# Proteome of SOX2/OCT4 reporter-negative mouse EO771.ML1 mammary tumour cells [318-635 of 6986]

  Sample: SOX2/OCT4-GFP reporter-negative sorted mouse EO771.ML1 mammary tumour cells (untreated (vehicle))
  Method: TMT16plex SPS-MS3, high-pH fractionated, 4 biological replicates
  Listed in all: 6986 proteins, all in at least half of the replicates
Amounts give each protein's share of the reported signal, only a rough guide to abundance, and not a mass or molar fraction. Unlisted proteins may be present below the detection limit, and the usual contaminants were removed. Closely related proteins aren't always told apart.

  Mitochondrial import receptor subunit TOM70 (Tomm70) [Q9CZW5]; 0.051%
  Rho GDP-dissociation inhibitor 1 (Arhgdia) [Q99PT1]; 0.051%
  Small ribosomal subunit protein eS19 (Rps19) [Q9CZX8]; 0.051%
  Sjogren syndrome antigen B, isoform CRA_a (Ssb) [Q564E6]; 0.051%
  FACT complex subunit SSRP1 (Ssrp1) [Q08943]; 0.05%
  DNA topoisomerase 1 (Top1) [Q04750]; 0.05%
  Nucleolar protein 58 (Nop58) [Q6DFW4]; 0.05%
  Ubiquitin carboxyl-terminal hydrolase 14 (Usp14) [Q9JMA1]; 0.05%
  Sister chromatid cohesion protein PDS5 homolog A (Pds5a) [E9QPI5]; 0.05%
  EH-domain containing 1 (Ehd1) [Q8K1X5]; 0.05%
  Protein flightless-1 homolog (Flii) [Q9JJ28]; 0.05%
  Splicing factor, proline- and glutamine-rich (Sfpq) [Q8VIJ6]; 0.05%
  AP-3 complex subunit beta-1 (Ap3b1) [Q9Z1T1]; 0.049%
  Arginine--tRNA ligase, cytoplasmic (Rars1) [Q9D0I9]; 0.049%
  26S proteasome non-ATPase regulatory subunit 3 (Psmd3) [P14685]; 0.049%
  Major vault protein (Mvp) [E9Q3X0]; 0.049%
  60S ribosomal protein L10 (Rpl10) [I7HLV2]; 0.049%
  DNA repair protein RAD50 (Rad50) [P70388]; 0.049%
  Uncharacterized protein (Nono) [Q3UM20]; 0.049%
  Hepatoma-derived growth factor (Hdgf) [P51859]; 0.049%
  Rangap1 protein (Rangap1) [Q91YS2]; 0.049%
  La-related protein 1 (Larp1) [Z4YJT3]; 0.049%
  Host cell factor 1 (Hcfc1) [Q61191]; 0.049%
  Uncharacterized protein (Fus) [Q3UK30]; 0.049%
  STE20-like serine/threonine-protein kinase (Slk) [O54988]; 0.049%
  Nucleolar protein 56 (Nop56) [Q9D6Z1]; 0.048%
  14-3-3 protein zeta/delta (Ywhaz) [P63101]; 0.048%
  Ribonucleoside-diphosphate reductase large subunit (Rrm1) [P07742]; 0.048%
  Tankyrase 1 binding protein 1 (Tnks1bp1) [B9EKJ7]; 0.048%
  Clustered mitochondria protein homolog (1300001I01Rik) [A0A0R4J140]; 0.048%
  THO complex subunit 2 (Thoc2) [B1AZI6]; 0.048%
  Anillin (Anln) [Q8K298]; 0.048%
  RAB1A, member RAS oncogene family (Rab1) [Q5SW88]; 0.048%
  Large ribosomal subunit protein eL30 (Rpl30) [Q58DZ3]; 0.048%
  Leucine-rich repeat flightless-interacting protein 1 (Lrrfip1) [Q3UZ39]; 0.048%
  6-phosphogluconate dehydrogenase, decarboxylating (Pgd) [Q9DCD0]; 0.048%
  Serine/threonine-protein phosphatase 2A 65 kDa regulatory subunit A alpha isoform (Ppp2r1a) [Q76MZ3]; 0.048%
  Eukaryotic translation initiation factor 2 subunit 1 (Eif2s1) [Q6ZWX6]; 0.048%
  Protein LYRIC (Mtdh) [Q80WJ7]; 0.047%
  Histone H2A type 1-K (H2ac15) [Q8CGP7]; 0.047%
  NAD(P) transhydrogenase, mitochondrial (Nnt) [Q61941]; 0.047%
  SUMO-activating enzyme subunit 2 (Uba2) [Q9Z1F9]; 0.047%
  Scaffold attachment factor B1 (Safb) [D3YXK2]; 0.047%
  Deubiquitinating protein VCPIP1 (Vcpip1) [Q8CDG3]; 0.047%
  SUMO-activating enzyme subunit 1 (Sae1) [Q9R1T2]; 0.047%
  Rpl17 protein (Rpl17) [Q80V08]; 0.047%
  Gem-associated protein 5 (Gemin5) [A2AFQ9]; 0.047%
  Succinyl-CoA:3-ketoacid coenzyme A transferase 1, mitochondrial (Oxct1) [Q9D0K2]; 0.047%
  Glutathione S-transferase P 1 (Gstp1) [P19157]; 0.047%
  Alpha-1,4 glucan phosphorylase (Pygb) [Q3V3U0]; 0.046%
  RNA-splicing ligase RtcB homolog (Rtcb) [Q99LF4]; 0.046%
  Large ribosomal subunit protein uL14 (Rpl23) [P62830]; 0.046%
  TPR_REGION domain-containing protein (St13) [Q3U8D2]; 0.046%
  Ubiquitin-associated protein 2 (Ubap2) [Q91VX2]; 0.046%
  Coatomer subunit beta' (Copb2) [O55029]; 0.046%
  Coatomer subunit gamma-1 (Copg1) [Q9QZE5]; 0.046%
  Deoxynucleotidyltransferase terminal-interacting protein 2 (Dnttip2) [Q8R2M2]; 0.046%
  Signal recognition particle subunit SRP54 (Srp54) [P14576]; 0.046%
  Tpm3 protein (Tpm3) [Q58E70]; 0.046%
  Tax1-binding protein 1 homolog (Tax1bp1) [Q3UKC1]; 0.046%
  14-3-3 protein gamma subtype (Ywhag) [A8IP69]; 0.046%
  RNA cytidine acetyltransferase (Nat10) [Q8K224]; 0.046%
  Tight junction protein 1 (Tjp1) [P39447]; 0.046%
  Cytosol aminopeptidase (Lap3) [Q9CPY7]; 0.045%
  CTP synthase 1 (Ctps1) [P70698]; 0.045%
  Phospholipase A-2-activating protein (Plaa) [P27612]; 0.045%
  VPS35 endosomal protein sorting factor-like (9030624J02Rik) [I1E4X5]; 0.045%
  PHD finger protein 3 (Phf3) [B2RQG2]; 0.045%
  Calumenin, isoform CRA_a (Calu) [Q3TUF3]; 0.045%
  Trifunctional enzyme subunit alpha, mitochondrial (Hadha) [Q8BMS1]; 0.045%
  Targeting protein for Xklp2 (Tpx2) [A2APB8]; 0.045%
  Helicase with zinc finger domain 2 (BC006779) [A2AS03]; 0.045%
  Small ribosomal subunit protein uS8 (Rps15a) [P62245]; 0.045%
  Kinesin-like protein KIF15 (Kif15) [Q6P9L6]; 0.045%
  High mobility group box 1 (Hmgb1) [Q58EV5]; 0.045%
  Prohibitin-2 (Phb2) [O35129]; 0.045%
  Insulin-degrading enzyme (Ide) [F6RPJ9]; 0.045%
  Serine/threonine-protein kinase WNK1 (Wnk1) [P83741]; 0.045%
  Amino acid transporter heavy chain SLC3A2 (Slc3a2) [P10852]; 0.045%
  E3 ubiquitin-protein ligase TRIP12 (Trip12) [G5E870]; 0.045%
  Dynactin subunit 1 (Dctn1) [E9Q3M3]; 0.044%
  Band 4.1-like protein 2 (Epb41l2) [O70318]; 0.044%
  Tyrosine-protein kinase BAZ1B (Baz1b) [Q9Z277]; 0.044%
  MICAL-like protein 2 (Micall2) [Q3TN34]; 0.044%
  eRF1_1 domain-containing protein (Etf1) [Q3TF02]; 0.044%
  SERPIN domain-containing protein (Serpinh1) [Q3TWG9]; 0.044%
  Golgin subfamily A member 3 (Golga3) [E9QP99]; 0.044%
  Complement component 1 Q subcomponent-binding protein, mitochondrial (C1qbp) [Q8R5L1]; 0.044%
  Bromodomain PHD finger transcription factor (Bptf) [E9Q6A7]; 0.044%
  Constitutive coactivator of PPAR-gamma-like protein 1 (FAM120A) [Q6A0A9]; 0.044%
  MCG10266, isoform CRA_a (Rpl9) [Q5EBQ6]; 0.044%
  Nuclear pore complex protein Nup214 (Nup214) [Q80U93]; 0.044%
  Radixin (Rdx) [P26043]; 0.044%
  Glyoxalase domain-containing protein 4 (Glod4) [Q9CPV4]; 0.044%
  Fumarate hydratase, mitochondrial (Fh) [P97807]; 0.044%
  Gelsolin (Gsn) [P13020]; 0.044%
  Cytoplasmic FMR1-interacting protein 1 (Cyfip1) [Q7TMB8]; 0.043%
  Reticulon-4 (Rtn4) [Q99P72]; 0.043%
  Protein PRRC2A (Prrc2a) [Q7TSC1]; 0.043%
  Ribosomal protein L19 (Rpl19) [Q5I0T8]; 0.043%
  CD44 antigen (Cd44) [A2APM3]; 0.043%
  AAA_12 domain-containing protein (Mov10) [Q3TFC0]; 0.043%
  Nuclear valosin-containing protein-like (Nvl) [Q9DBY8]; 0.043%
  Small nuclear ribonucleoprotein Sm D2 (Snrpd2) [P62317]; 0.043%
  Caldesmon 1 (Cald1) [E9QA15]; 0.043%
  Tes protein (Tes) [Q99L61]; 0.043%
  Cell division cycle and apoptosis regulator protein 1 (Ccar1) [Q8CH18]; 0.043%
  Fdps protein (Fdps) [Q4FJN9]; 0.043%
  Vacuolar protein sorting-associated protein 35 (Vps35) [Q3TRJ1]; 0.043%
  Serrate RNA effector molecule homolog (Srrt) [Q99MR6]; 0.043%
  Collagen, type VI, alpha 3 (Col6a3) [E9PWQ3]; 0.043%
  GTPase-activating protein and VPS9 domain-containing protein 1 (Gapvd1) [Q6PAR5]; 0.043%
  Coatomer subunit beta (Copb1) [Q9JIF7]; 0.042%
  MKIAA4115 protein (G3bp1) [Q571F9]; 0.042%
  Hexokinase-2 (Hk2) [O08528]; 0.042%
  Golgin subfamily A member 2 (Golga2) [E9PUQ5]; 0.042%
  ELKS/Rab6-interacting/CAST family member 1 (Erc1) [F8VPM7]; 0.042%
  Ubiquitin-like modifier-activating enzyme 6 (Uba6) [Q8C7R4]; 0.042%
  WD repeat and HMG-box DNA-binding protein 1 (Wdhd1) [A0A2K6EDP7]; 0.042%
  JNK-interacting leucine zipper protein long form (Spag9) [B8X349]; 0.042%
  Integrator complex subunit 1 (Ints1) [Q6P4S8]; 0.042%
  DNA topoisomerase 2-beta (Top2b) [Q64511]; 0.042%
  Cullin-4B (Cul4b) [A2A432]; 0.042%
  Unconventional myosin-Va (Myo5a) [Q99104]; 0.042%
  Unconventional myosin-IXb (Myo9b) [A0A1D5RLD1]; 0.042%
  Uncharacterized protein (Dnm1l) [Q3U4P3]; 0.042%
  Nucleolar pre-ribosomal-associated protein 1 (Urb1) [E9PU96]; 0.042%
  CDE1-binding protein CDEBP (Aplp2) [Q61482]; 0.042%
  Regulator of nonsense transcripts 1 (Upf1) [Q9EPU0]; 0.042%
  Eukaryotic translation initiation factor 4, gamma 2 (Eif4g2) [A0JNY7]; 0.042%
  Xanthine dehydrogenase/oxidase (Xdh) [Q00519]; 0.042%
  General vesicular transport factor p115 (Uso1) [Q9Z1Z0]; 0.042%
  SWI/SNF-related matrix-associated actin-dependent regulator of chromatin subfamily A member 4 (Smarca4) [Q3TKT4]; 0.042%
  Calcyclin-binding protein (Cacybp) [Q9CXW3]; 0.042%
  Integrin beta-1 (Itgb1) [P09055]; 0.042%
  ATP-dependent RNA helicase DHX29 (Dhx29) [Q6PGC1]; 0.042%
  Rab GTPase-activating protein 1 (Rabgap1) [A2AWA9]; 0.041%
  Cytoskeleton-associated protein 4 (Ckap4) [Q8BMK4]; 0.041%
  Protein transport protein Sec31A (Sec31a) [Q3UPL0]; 0.041%
  Uncharacterized protein (Actr3) [Q3TWJ4]; 0.041%
  Eukaryotic translation initiation factor 3 subunit I (Eif3i) [Q9QZD9]; 0.041%
  Kinetochore-associated protein 1 (Kntc1) [Q8C3Y4]; 0.041%
  Inosine-5'-monophosphate dehydrogenase (Impdh2) [Q3U9N8]; 0.041%
  Leukotriene A-4 hydrolase (Lta4h) [P24527]; 0.041%
  High mobility group protein B2 (Hmgb2) [P30681]; 0.041%
  Cullin-associated NEDD8-dissociated protein 2 (Cand2) [Q6ZQ73]; 0.041%
  Succinate--CoA ligase [GDP-forming] subunit beta, mitochondrial (Suclg2) [Q9Z2I8]; 0.041%
  Pinin (Pnn) [Q3TUQ5]; 0.041%
  AP-3 complex subunit delta-1 (Ap3d1) [O54774]; 0.041%
  Ubiquitin carboxyl-terminal hydrolase 47 (Usp47) [A0A1L1SV73]; 0.041%
  Delta-1-pyrroline-5-carboxylate synthase (Aldh18a1) [Q9Z110]; 0.041%
  Epidermal growth factor receptor substrate 15-like 1 (Eps15l1) [Q60902]; 0.041%
  CCAAT/enhancer-binding protein zeta (Cebpz) [A0A0R4J046]; 0.041%
  Ankycorbin (Rai14) [A0A2I3BPY7]; 0.041%
  Ddx58 protein (Ddx58) [A7YY79]; 0.04%
  Calpain-2 catalytic subunit (Capn2) [O08529]; 0.04%
  Ribosomal protein L5 (Rpl5) [Q3TKR5]; 0.04%
  B5 domain-containing protein (Farsb) [Q3TG12]; 0.04%
  Caveolae-associated protein 2 (Cavin2) [Q63918]; 0.04%
  AAA domain-containing protein (Psmc5) [A0A1S6GWH1]; 0.04%
  Eukaryotic translation initiation factor 3 subunit C (Eif3c) [Q8R1B4]; 0.04%
  Nucleolar transcription factor 1 (Ubtf) [A2AWT5]; 0.04%
  Protein PALS2 (Pals2) [Q9JLB0]; 0.04%
  Inositol 1,4,5-trisphosphate-gated calcium channel ITPR3 (Itpr3) [P70227]; 0.04%
  Aldehyde dehydrogenase 2, mitochondrial, isoform CRA_b (Aldh2) [Q544B1]; 0.04%
  ATP-binding cassette sub-family E member 1 (Abce1) [P61222]; 0.04%
  MCG121979, isoform CRA_c (Matr3) [Q6ZQ61]; 0.04%
  SWI/SNF complex subunit SMARCC1 (Smarcc1) [P97496]; 0.04%
  Protein arginine N-methyltransferase 1 (Prmt1) [Q9JIF0]; 0.04%
  Septin-9 (Septin9) [Q80UG5]; 0.04%
  RuvB-like helicase (Ruvbl1) [Q3U1C2]; 0.04%
  Long-chain-fatty-acid--CoA ligase 4 (Acsl4) [Q9QUJ7]; 0.04%
  Ubiquitin carboxyl-terminal hydrolase 15 (Usp15) [Q8R5H1]; 0.04%
  Cullin-3 (Cul3) [Q9JLV5]; 0.04%
  Protein SON (Son) [H9KV00]; 0.04%
  Voltage-dependent anion-selective channel protein 3 (Vdac3) [J3QMG3]; 0.039%
  5'-3' exoribonuclease 2 (Xrn2) [Q9DBR1]; 0.039%
  DnaJ homolog subfamily A member 2 (Dnaja2) [Q9QYJ0]; 0.039%
  Bifunctional phosphoribosylaminoimidazole carboxylase/phosphoribosylaminoimidazole succinocarboxamide synthetase (Paics) [Q9DCL9]; 0.039%
  Laminin subunit gamma-1 (Lamc1) [F8VQJ3]; 0.039%
  Double-stranded RNA-specific adenosine deaminase (Adar) [Q99MU3]; 0.039%
  Succinate--CoA ligase [ADP/GDP-forming] subunit alpha, mitochondrial (Suclg1) [Q9WUM5]; 0.039%
  Trifunctional purine biosynthetic protein adenosine-3 (Gart) [Q64737]; 0.039%
  ATP-dependent RNA helicase DDX24 (Ddx24) [F8WJA0]; 0.039%
  ATP synthase subunit gamma (Atp5c1) [Q8C2Q8]; 0.039%
  Signal recognition particle subunit SRP72 (Srp72) [F8VQC1]; 0.039%
  Uncharacterized protein (Nup155) [Q3UL43]; 0.039%
  Rho guanine nucleotide exchange factor 2 (Arhgef2) [H3BJU7]; 0.039%
  Neurolysin, mitochondrial (Nln) [Q91YP2]; 0.039%
  Citron Rho-interacting kinase (Cit) [D3YU89]; 0.039%
  Protein phosphatase 1 regulatory subunit 12A (Ppp1r12a) [Q9DBR7]; 0.039%
  Adenylosuccinate lyase (Adsl) [P54822]; 0.039%
  Nipped-B-like protein (Nipbl) [Q6KCD5]; 0.039%
  Activator of 90 kDa heat shock protein ATPase homolog 1 (Ahsa1) [Q8BK64]; 0.039%
  40S ribosomal protein S6 (Rps6-ps4) [Q5BLK1]; 0.039%
  Splicing factor 3A subunit 3 (Sf3a3) [Q9D554]; 0.039%
  Uncharacterized protein (Rps17) [Q8BT90]; 0.039%
  Succinate--CoA ligase [ADP-forming] subunit beta, mitochondrial (Sucla2) [Q9Z2I9]; 0.039%
  Activity-dependent neuroprotector homeobox protein (Adnp) [Q9Z103]; 0.039%
  Zinc finger protein 638 (Zfml) [E9QML5]; 0.039%
  Glutamate dehydrogenase 1, mitochondrial (Glud1) [P26443]; 0.039%
  E3 ubiquitin-protein ligase RBBP6 (Rbbp6) [P97868]; 0.039%
  Exosome RNA helicase MTR4 (Mtrex) [Q9CZU3]; 0.039%
  AP-2 complex subunit alpha-1 (Ap2a1) [P17426]; 0.039%
  60S ribosomal protein L7a (Rpl7a) [Q58ET1]; 0.039%
  Transportin-3 (Tnpo3) [Q6P2B1]; 0.039%
  Heterogeneous nuclear ribonucleoprotein H (Hnrnph1) [Q8C2Q7]; 0.038%
  Serine/threonine-protein kinase SMG1 (Smg1) [Q8BKX6]; 0.038%
  Rab3 GTPase-activating protein non-catalytic subunit (Rab3gap2) [A0A0A6YWM5]; 0.038%
  S1 motif domain-containing protein (Pnpt1) [Q3TST0]; 0.038%
  Serine/threonine kinase receptor associated protein (Strap) [B2RUC7]; 0.038%
  Protein SGT1 homolog (Sugt1) [Q9CX34]; 0.038%
  Basic leucine zipper and W2 domain-containing protein 1 (Bzw1) [A0A087WQS2]; 0.038%
  Transcription elongation factor SPT5 (Supt5h) [O55201]; 0.038%
  Cell cycle and apoptosis regulator protein 2 (Ccar2) [Q8VDP4]; 0.038%
  Protein polybromo-1 (Pbrm1) [E9Q4Y5]; 0.038%
  Tubulin beta-5 chain (Tubb5) [P99024]; 0.038%
  Wapal protein (Wapal) [B7ZP47]; 0.038%
  WD repeat-containing protein 43 (Wdr43) [Q6ZQL4]; 0.038%
  Presequence protease, mitochondrial (Pitrm1) [Q8K411]; 0.038%
  Protein phosphatase 1G (Ppm1g) [Q61074]; 0.038%
  Src substrate cortactin (Cttn) [Q60598]; 0.038%
  Protein ELYS (Ahctf1) [Q8CJF7]; 0.038%
  Eukaryotic translation initiation factor 3 subunit E (Eif3e) [Q3UIG0]; 0.037%
  Septin-11 (Septin11) [Q8C1B7]; 0.037%
  RNA-binding protein FXR1 (Fxr1) [Q61584]; 0.037%
  MCG129810, isoform CRA_c (Pdxdc1) [A0A0R4J034]; 0.037%
  Nuclear pore complex protein Nup107 (Nup107) [Q8BH74]; 0.037%
  Small ribosomal subunit protein eS10 (Rps10) [P63325]; 0.037%
  Deoxynucleoside triphosphate triphosphohydrolase SAMHD1 (Samhd1) [Q60710]; 0.037%
  Brefeldin A-inhibited guanine nucleotide-exchange protein 2 (Arfgef2) [A2A5R2]; 0.037%
  Thioredoxin (Txn) [P10639]; 0.037%
  Guanine nucleotide-binding protein-like 3 (Gnl3) [Q8CI11]; 0.037%
  MCG19050, isoform CRA_d (Psmd11) [Q5BKQ9]; 0.037%
  HEAT repeat-containing protein 3 (Heatr3) [Q8BQM4]; 0.037%
  Far upstream element-binding protein 1 (Fubp1) [A0A0G2JGW9]; 0.037%
  Cdc42-interacting protein 4 (Trip10) [Q8CJ53]; 0.037%
  DNA replication licensing factor MCM7 (Mcm7) [Q3UDI8]; 0.037%
  Pdcd6ip protein (Pdcd6ip) [Q80Y09]; 0.037%
  MKIAA4106 protein (Cul2) [Q571A2]; 0.037%
  Actin-related protein 2/3 complex subunit 2 (Arpc2) [Q9CVB6]; 0.037%
  Non-SMC condensin I complex, subunit G (Ncapg) [E9PWG6]; 0.037%
  Uncharacterized protein (Api5) [Q3UYQ4]; 0.037%
  GTP-binding protein 4 (Gtpbp4) [Q99ME9]; 0.037%
  Spermidine synthase (Srm) [Q64674]; 0.037%
  Death-inducer obliterator 1 (Dido1) [Q8C9B9]; 0.037%
  Uncharacterized protein (Dnajc7) [Q3UL32]; 0.037%
  RNA-binding protein 25 (Rbm25) [B2RY56]; 0.037%
  Parkinson disease protein 7 homolog (Park7) [Q99LX0]; 0.037%
  Large ribosomal subunit protein uL13 (Rpl13a) [P19253]; 0.036%
  RNA-binding protein 14 (Rbm14) [Q8C2Q3]; 0.036%
  Large ribosomal subunit protein uL30 (Rpl7) [P14148]; 0.036%
  Cleavage and polyadenylation specificity factor subunit 1 (Cpsf1) [Q9EPU4]; 0.036%
  Protein transport protein Sec16A (Sec16a) [E9QAT4]; 0.036%
  A-kinase anchor protein 9 (Akap9) [E9QQ10]; 0.036%
  SEC24 related gene family, member C (S. cerevisiae), isoform CRA_a (Sec24c) [G3X972]; 0.036%
  Kinesin-like protein KIF11 (Kif11) [Q6P9P6]; 0.036%
  AP-1 complex subunit gamma (Ap1g1) [Q8CBB7]; 0.036%
  UDP-N-acetylglucosamine--peptide N-acetylglucosaminyltransferase 110 kDa subunit (Ogt) [Q8CGY8]; 0.036%
  Calpain-1 catalytic subunit (Capn1) [A0A494BBB0]; 0.036%
  Kinesin-like protein KIF23 (Kif23) [E9Q5G3]; 0.036%
  Ribosome quality control complex subunit NEMF (Nemf) [Q8CCP0]; 0.036%
  Exportin-7 (Xpo7) [Q9EPK7]; 0.036%
  Methionine--tRNA ligase, cytoplasmic (Mars1) [Q68FL6]; 0.036%
  von Willebrand factor A domain-containing protein 5A (Vwa5a) [Q99KC8]; 0.036%
  Uncharacterized protein (Fbl) [Q3UJS2]; 0.036%
  Eukaryotic translation initiation factor 5 (Eif5) [Q3TQR3]; 0.036%
  Ubiquitin carboxyl-terminal hydrolase (Usp5) [Q3U4W8]; 0.036%
  WD repeat-containing protein 3 (Wdr3) [Q8BHB4]; 0.036%
  Importin-4 (Ipo4) [Q8VI75]; 0.036%
  Small nuclear ribonucleoprotein 70 (U1) (Snrnp70) [A2RS68]; 0.036%
  Poly(rC)-binding protein 2 (Pcbp2) [Q61990]; 0.036%
  WASH complex subunit 4 (Washc4) [Q3UMB9]; 0.036%
  Serine/threonine-protein phosphatase PP1-alpha catalytic subunit (Ppp1ca) [P62137]; 0.035%
  Bromodomain adjacent to zinc finger domain protein 1A (Baz1a) [G3UWZ0]; 0.035%
  Dihydropyrimidinase-related protein 1 (Crmp1) [P97427]; 0.035%
  Transcription elongation factor SPT6 (Supt6h) [Q62383]; 0.035%
  Probable ATP-dependent RNA helicase DDX27 (Ddx27) [Q921N6]; 0.035%
  Nucleolar protein 14 (Nop14) [Q8R3N1]; 0.035%
  Succinate dehydrogenase [ubiquinone] flavoprotein subunit, mitochondrial (Sdha) [Q8K2B3]; 0.035%
  Rap1 GTPase-GDP dissociation stimulator 1 (Rap1gds1) [E9Q912]; 0.035%
  Thyroid hormone receptor interactor 11 (Trip11) [E9Q512]; 0.035%
  Cordon-bleu protein-like 1 (Cobll1) [B1AZ14]; 0.035%
  Aspartyl/asparaginyl beta-hydroxylase (Asph) [A2AL85]; 0.035%
  Protein RCC2 (Rcc2) [Q8BK67]; 0.035%
  Lymphocyte-specific helicase (Hells) [Q60848]; 0.035%
  60S ribosomal protein L18a (Rpl18a) [Q3THJ0]; 0.035%
  RuvB-like helicase (Ruvbl2) [Q3UXP2]; 0.035%
  N-terminal kinase-like protein (Scyl1) [R4H4V1]; 0.035%
  1-phosphatidylinositol 4,5-bisphosphate phosphodiesterase beta-3 (Plcb3) [P51432]; 0.035%
  COP9 signalosome complex subunit 3 (Cops3) [O88543]; 0.035%
  Apolipoprotein B receptor (Apobr) [Q8VBT6]; 0.035%
  Na(+)/H(+) exchange regulatory cofactor NHE-RF1 (Nherf1) [P70441]; 0.035%
  Cullin-5 (Cul5) [Q9D5V5]; 0.035%
  Ubiquitin conjugation factor E4 B (Ube4b) [Q9ES00]; 0.035%
  Tyrosine-protein phosphatase non-receptor type 23 (Ptpn23) [Q6PB44]; 0.035%
  F-actin-capping protein subunit alpha (Capza2) [Q5DQJ3]; 0.035%
  Cullin-1 (Cul1) [Q9WTX6]; 0.035%
  General transcription factor II-I (Gtf2i) [Q3UHU8]; 0.034%
  Expressed sequence AA408296 (Diexf) [A0A0R4J114]; 0.034%
  Caprin-1 (Caprin1) [Q60865]; 0.034%
  B30.2/SPRY domain-containing protein (Ash2l) [Q3UJY9]; 0.034%
  Laminin subunit alpha-5 (Lama5) [Q61001]; 0.034%
  Spliceosome associated factor 3, U4/U6 recycling protein (Sart3) [Q9JLI8]; 0.034%
  Remodeling and spacing factor 1 (Rsf1) [E9PWW9]; 0.034%
  SET translocation (Set) [Q3T9S3]; 0.034%
  WASH complex subunit 2 (Washc2) [Q6PGL7]; 0.034%
  Polyadenylate-binding protein (Pabpc4) [Q99LF8]; 0.034%
  Ataxin-10 (Atxn10) [P28658]; 0.034%
  Calpastatin (Cast) [P51125]; 0.034%
  Glucose-6-phosphate 1-dehydrogenase (G6pdx) [Q790Y8]; 0.034%
  Exportin-5 (Xpo5) [Q924C1]; 0.034%
  Rpl23a protein (Rpl23a) [Q4V9X9]; 0.034%
  Integrin_alpha2 domain-containing protein (Itga6) [Q8CC06]; 0.034%
  Large ribosomal subunit protein eL32 (Rpl32) [P62911]; 0.034%
  26S proteasome regulatory subunit 10B (Psmc6) [P62334]; 0.034%
  Pre-mRNA-processing factor 6 (Prpf6) [Q91YR7]; 0.034%
  17S U2 SnRNP complex component HTATSF1 (Htatsf1) [Q8BGC0]; 0.034%